Liver acylcarnitines after GalNAc-siRNA knockdown of ChREBP in high-fat/high-sucrose-fed rats

ChREBP drives expression of glycolytic and lipogenic genes when carbohydrate is abundant. Male obese-prone rats on a high-fat, high-sucrose diet received a hepatocyte-targeted GalNAc-siRNA against ChREBP or a non-targeting control. Acylcarnitines, intermediates of mitochondrial fatty acid and amino acid oxidation, were measured in liver by direct-infusion tandem MS.

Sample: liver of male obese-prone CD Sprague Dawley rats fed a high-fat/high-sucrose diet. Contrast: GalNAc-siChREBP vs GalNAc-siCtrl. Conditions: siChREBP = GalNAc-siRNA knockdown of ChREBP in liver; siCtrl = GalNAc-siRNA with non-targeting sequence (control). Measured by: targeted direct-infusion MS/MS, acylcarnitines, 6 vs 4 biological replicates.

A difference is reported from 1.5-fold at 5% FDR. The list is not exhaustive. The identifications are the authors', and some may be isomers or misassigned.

Of 28 compounds compared, 21 were higher and 1 lower in “siChREBP” than in “siCtrl”.

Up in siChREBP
name,fold change,replicates agreeing
CAR 16:0,3.8-fold,6/6
CAR 16:2,3.8-fold,6/6
CAR 14:0,3.7-fold,6/6
CAR 18:3,3.5-fold,6/6
CAR 16:1,3.4-fold,6/6
CAR 20:1,3.3-fold,6/6
CAR 18:2,3.3-fold,6/6
CAR 20:2,3.2-fold,6/6
CAR 18:1,3.2-fold,6/6
CAR 12:0,2.9-fold,6/6
CAR 14:1,2.9-fold,6/6
CAR 20:0,2.5-fold,5/6
CAR 6:0,2.4-fold,6/6
CAR 18:0,2.4-fold,6/6
CAR 12:1,2.1-fold,6/6
CAR 14:2,2-fold,6/6
CAR 8:0,1.8-fold,6/6
CAR 4:0;OH,1.7-fold,6/6
CAR DC7:0,1.6-fold,6/6
CAR 2:0,1.6-fold,6/6
CAR 10:0,1.5-fold,6/6

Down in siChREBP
name,fold change,replicates agreeing
CAR 4:0,1.9-fold,6/6

Most long-chain acylcarnitines are about two- to four-fold higher with ChREBP knockdown, suggesting greater long-chain fatty acyl flux toward, or backing up in, mitochondria. C4 carnitine, which can include isobutyrylcarnitine from valine catabolism, falls by about half.